Title: Methanococcus maripaludis rtcB, tRNA-splicing ligase RtcB

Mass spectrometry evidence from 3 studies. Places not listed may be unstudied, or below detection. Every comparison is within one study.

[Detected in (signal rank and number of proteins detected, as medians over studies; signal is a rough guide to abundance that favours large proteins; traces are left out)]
- cultured cells	no. 280 of 730 (3 studies, 280 to 470)
- cultured cells (Methanococcus maripaludis with Desulfovibrio vulgaris)	no. 970 of 3000 (1 study)

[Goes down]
- syntrophic coculture of Methanococcus maripaludis and Desulfovibrio vulgaris | HR2 coculture sample 300 vs ancestral coculture | 1.8x (n=5)
- syntrophic coculture of Methanococcus maripaludis and Desulfovibrio vulgaris | HR2 coculture sample 1000 vs ancestral coculture | 2.5x (n=5)